## SM 32:2

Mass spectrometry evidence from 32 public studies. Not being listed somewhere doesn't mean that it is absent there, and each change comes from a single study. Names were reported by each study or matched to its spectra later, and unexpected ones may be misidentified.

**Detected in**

  blood plasma (Homo sapiens) — 9 studies
  blood plasma (Mus musculus) — 4 studies
  blood serum (Homo sapiens) — 3 studies
  retina (Mus musculus) — 3 studies
  sciatic nerve (Mus musculus) — 3 studies
  Huh-7 Lok cells (Homo sapiens) — 2 studies
  kidney (Mus musculus) — 2 studies
  blood plasma (Canis lupus familiaris) — 1 study
  Huh7 cells (Homo sapiens) — 1 study
  GSC 8-11 cells (Homo sapiens) — 1 study
  pancreatic cyst fluid (Homo sapiens) — 1 study
  skeletal muscle (Homo sapiens) — 1 study
  muscle (Homo sapiens) — 1 study
  prostate (Homo sapiens) — 1 study
  umbilical cord blood plasma (Homo sapiens) — 1 study
  cord blood plasma (Homo sapiens) — 1 study
  adipose stem cells (Homo sapiens) — 1 study
  Hep3B cells (Homo sapiens) — 1 study
  dorsal root ganglion (Mus musculus) — 1 study
  macrophages (Mus musculus) — 1 study
  paw skin (Mus musculus) — 1 study
  choroid/RPE (Mus musculus) — 1 study
  blood plasma (Rattus norvegicus) — 1 study
  supraspinatus muscle (Rattus norvegicus) — 1 study
  distal colon (Rattus norvegicus) — 1 study
  colon (Rattus norvegicus) — 1 study
  intestinal neoplasm (Rattus norvegicus) — 1 study

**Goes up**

  high-fat diet vs control diet, at 16 weeks, in blood plasma of male C57BL/6 mice: 1.7x (n=10)
  high-fat diet vs control diet, at 24 weeks, in blood plasma of male C57BL/6 mice: 1.5x (n=8)
  infarct region 3 h after ischemia/reperfusion vs sham control, in left ventricle heart tissue of mice: 1.8x (n=6)
  infarct region 24 h after ischemia/reperfusion vs sham control, in left ventricle heart tissue of mice: 2.9x (n=6)
  infarct region 3 days after ischemia/reperfusion vs sham control, in left ventricle heart tissue of mice: 2.6x (n=6)
  border region 3 days after ischemia/reperfusion vs sham control, in left ventricle heart tissue of mice: 2.4x (n=6)